Title: V-type proton ATPase subunit G 2 (ATP6V1G2) in Sus scrofa

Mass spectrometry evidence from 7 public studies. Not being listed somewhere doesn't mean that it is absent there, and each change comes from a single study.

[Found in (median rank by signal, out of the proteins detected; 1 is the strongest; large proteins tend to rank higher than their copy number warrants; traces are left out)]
retina [rank 160 of 610 (1 study)]
pancreas [rank 580 of 6900 (1 study)]
cerebral cortex [rank 700 of 4600 (1 study)]
mandibular alveolar bone [rank 270 of 400 (1 study)]
caudate nucleus [rank 1300 of 5100 (1 study)]
heart left ventricle [rank 1100 of 3500 (1 study)]
left ventricle [rank 3300 of 5000 (1 study)]
pancreatic ductal organoids [rank 5500 of 8300 (1 study)]